187-kDa microtubule-associated protein AIR9 (AIR9) in Arabidopsis thaliana

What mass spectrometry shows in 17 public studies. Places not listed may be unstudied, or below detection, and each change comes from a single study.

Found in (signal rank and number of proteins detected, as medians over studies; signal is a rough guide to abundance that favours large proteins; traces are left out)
- root — rank 2100 of 7100 (4 studies, 1500 to 3600)
- shoot — rank 2300 of 5300 (2 studies, 650 to 3900)
- seedling — rank 2500 of 5800 (5 studies, 1700 to 3700)
- cell suspension culture — rank 2400 of 4800 (1 study)
- leaf — rank 2800 of 4300 (1 study)
- whole plant — rank 3000 of 4900 (3 studies, 1900 to 3300)

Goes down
- seeds of Arabidopsis thaliana accession Cvi-0 vs seeds of Arabidopsis thaliana accession Col-0 | Cvi-0 vs Col-0, imbibed seeds, monosomal fraction | 2.6x (n=3)
- Arabidopsis thaliana Col-0 plants | carbon starvation vs control with carbon | 1.9x (n=4)
- Arabidopsis thaliana Col-0 plants | nitrogen starvation vs control with nitrogen | 2.2x (n=4)
- Arabidopsis thaliana plants | nitrogen starvation vs control with nitrogen, in atg5 knockout | 1.9x (n=4)
- Arabidopsis thaliana plants | carbon starvation vs control with carbon, in atg7 knockout | 1.6x (n=4)

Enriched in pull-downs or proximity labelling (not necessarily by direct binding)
- streptavidin pull-downs from 5-day-old Arabidopsis thaliana whole seedlings | TurboID-YFP-LTI6b pull-down vs no-bait background control, in Col-0 | quantified only in Col-0 LTI6b bait (n=3)
- streptavidin pull-downs from 5-day-old Arabidopsis thaliana whole seedlings | TurboID-YFP-LTI6b pull-down vs no-bait background control, in cesa3je5 | quantified only in je5 LTI6b bait (n=3)
- streptavidin pull-downs from biotin-treated Col-0 seedlings expressing TurboID-YFP-LTI6b vs streptavidin pull-downs from biotin-treated Col-0 seedlings without TurboID construct | TurboID-YFP-LTI6b pull-down vs untagged Col-0 background | quantified only in LTI6b in Col-0 (n=3)
- streptavidin pull-downs from biotin-treated rhm1-1 mutant seedlings expressing TurboID-YFP-LTI6b vs streptavidin pull-downs from biotin-treated rhm1-1 mutant seedlings without TurboID construct | TurboID-YFP-LTI6b pull-down vs untagged rhm1-1 background | quantified only in LTI6b in rhm1-1 (n=3)